## 40S ribosomal protein S16 (LOC100816874) in Glycine max

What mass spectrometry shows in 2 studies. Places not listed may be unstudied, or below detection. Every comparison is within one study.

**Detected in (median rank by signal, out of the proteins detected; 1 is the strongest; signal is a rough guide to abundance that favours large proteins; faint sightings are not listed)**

* root | #740 of 5500 (1 study)
* leaf | #480 of 1800 (1 study)

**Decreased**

* low phosphate vs high phosphate — first trifoliate leaves of soybean (Williams 82) seedlings grown hydroponically — 2× (n=3)